Title: Calpain cysteine peptidase (TCDM_08842) in Trypanosoma cruzi

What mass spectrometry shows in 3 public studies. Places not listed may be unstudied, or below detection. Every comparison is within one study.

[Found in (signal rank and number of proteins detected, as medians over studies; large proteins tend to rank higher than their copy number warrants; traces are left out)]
cultured cells  no. 1000 of 3200 (3 studies, 170 to 2000)

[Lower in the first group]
metacyclic trypomastigotes vs epimastigotes [Trypanosoma cruzi Sylvio X10 metacyclic trypomastigotes purified from culture vs Trypanosoma cruzi Sylvio X10 epimastigotes from axenic culture]: 5.6× (n=4)
cell-derived trypomastigotes vs epimastigotes [Trypanosoma cruzi Sylvio X10 cell culture-derived trypomastigotes from infected H9-C2 cardiomyocyte cultures vs Trypanosoma cruzi Sylvio X10 epimastigotes from axenic culture]: 8.7× (n=4)